## akr7a3 – Aflatoxin B1 aldehyde reductase member 3, Danio rerio

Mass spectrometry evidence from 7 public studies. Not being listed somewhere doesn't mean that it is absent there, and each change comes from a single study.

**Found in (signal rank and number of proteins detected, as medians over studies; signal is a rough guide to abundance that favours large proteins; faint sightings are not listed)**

  liver  rank 500 of 5200 (1 study)
  ventricle  rank 670 of 5000 (1 study)
  PAC2 cells  rank 990 of 6400 (1 study)
  atrium  rank 910 of 5300 (1 study)
  embryo  rank 1100 of 3800 (1 study)
  heart atrium  rank 510 of 830 (1 study)
  larval trunk  rank 2300 of 5700 (1 study)
  sperm  rank 2300 of 4700 (1 study)